At5g46580 (Pentatricopeptide repeat-containing protein At5g46580, chloroplastic) in Arabidopsis thaliana

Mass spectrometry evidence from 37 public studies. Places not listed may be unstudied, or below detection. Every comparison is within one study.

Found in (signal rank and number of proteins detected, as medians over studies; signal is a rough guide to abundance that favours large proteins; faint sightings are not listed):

  whole plant; no. 1300 of 4600 (5 studies, 930 to 2000)
  rosette; no. 1100 of 3100 (4 studies, 850 to 1700)
  seedling; no. 1300 of 4300 (15 studies, middle half 1000 to 2100)
  leaf; no. 1300 of 3100 (4 studies, 1100 to 1600)
  seedling (Arabidopsis thaliana with Actinacidiphila bryophytorum); no. 1400 of 2400 (1 study)
  seedling (Arabidopsis thaliana with Actinacidiphila cocklensis); no. 1500 of 2400 (1 study)
  shoot; no. 2300 of 4100 (4 studies, 1100 to 2700)

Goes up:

  8 h high light vs normal light, in deg1 mutant — leaves of 5-week-old Arabidopsis thaliana Col-0 plants — 1.6-fold (n=4)
  imbibed (48 h) vs after-ripened seeds, monosomal fraction — seeds of Arabidopsis thaliana accession Col-0 — quantified only in Col IM mono (n=3)
  imbibed (48 h) vs after-ripened seeds, monosomal fraction — seeds of Arabidopsis thaliana accession Cvi-0 — 6.1-fold (n=3)
  clpc1 mutant vs wild type — seedlings of Arabidopsis thaliana Col-0 — 2.9-fold (n=3)
  gun1-101 clpc1 double mutant (20 days) vs wild type (11 days) — seedlings of Arabidopsis thaliana Col-0 — 2.4-fold (n=3)
  bpg2-2 mutant vs wild type — 3-day-old Arabidopsis thaliana seedlings — 1.5-fold (n=3)
  lon1-1 mutant vs wild type Col-0 — 8-day-old dark-grown seedlings of Arabidopsis thaliana — 1.6-fold (n=3)

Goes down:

  pNHP2 line vs wild type — leaves of 28-day-old Arabidopsis thaliana plants — 1.8-fold (n=3)
  Cvi-0 vs Col-0, imbibed seeds, monosomal fraction — seeds of Arabidopsis thaliana accession Cvi-0 vs seeds of Arabidopsis thaliana accession Col-0 — 12-fold (n=3)
  Cvi-0 vs Col-0, imbibed seeds, polysomal fraction — seeds of Arabidopsis thaliana accession Cvi-0 vs seeds of Arabidopsis thaliana accession Col-0 — 11-fold (n=3)
  48 h white light vs 0 h (etiolated) — whole seedlings of Arabidopsis thaliana Col-0 grown 3 days in the dark — 1.8-fold (n=3)
  72 h white light vs 0 h (etiolated) — whole seedlings of Arabidopsis thaliana Col-0 grown 3 days in the dark — 1.6-fold (n=3)
  96 h white light vs 0 h (etiolated) — whole seedlings of Arabidopsis thaliana Col-0 grown 3 days in the dark — 2-fold (n=3)
  150 mM NaCl for 2 days vs untreated, in Col-0 — seedlings of Arabidopsis thaliana Col-0 — 2.7-fold (n=3)
  snap33-1 mutant vs wild type — 12-day-old Arabidopsis thaliana seedlings — 1.6-fold (n=3)
  cycloheximide (24 h) vs no cycloheximide (24 h), wild type — 15-day-old Arabidopsis thaliana Col-0 seedlings grown on MS agar with 1% sucrose — 2-fold (n=5)
  lincomycin vs untreated, in Col-0 — 6-day-old Arabidopsis thaliana Col-0 seedlings — 2.6-fold (n=3)
  lincomycin vs untreated, in gun1-102 mutant — 6-day-old Arabidopsis thaliana gun1-102 mutant seedlings — 1.9-fold (n=3)
  carbon starvation vs control with carbon — Arabidopsis thaliana Col-0 plants — 4.3-fold (n=4)
  nitrogen starvation vs control with nitrogen — Arabidopsis thaliana Col-0 plants — 13-fold (n=4)
  carbon starvation vs control with carbon, in atg5 knockout — Arabidopsis thaliana plants — 8.2-fold (n=4)
  nitrogen starvation vs control with nitrogen, in atg5 knockout — Arabidopsis thaliana plants — 5.4-fold (n=4); this study has 4 more such comparisons

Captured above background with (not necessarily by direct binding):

  UV crosslinked vs non-crosslinked oligo(dT) capture — oligo(dT) RNA interactome capture pull-downs from leaves of mature Arabidopsis thaliana Col-0 plants — 54-fold (n=4)
  AP-3β-GFP pull-down vs GFP alone — anti-GFP pull-downs from 7-day-old Arabidopsis thaliana seedlings expressing AP-3β-GFP vs anti-GFP pull-downs from 7-day-old Arabidopsis thaliana seedlings expressing GFP — quantified only in AP-3β-GFP (n=2)
  TML-AP-2μ-linker-GFP pull-down vs Col-0 control pull-down — anti-GFP pull-downs from 5-day-old Arabidopsis thaliana seedlings — 2.4-fold (n=3)
  AHA-labelled click enrichment vs no-AHA control — click-enriched newly synthesized proteins from Arabidopsis thaliana seedlings — 4.8-fold (n=4)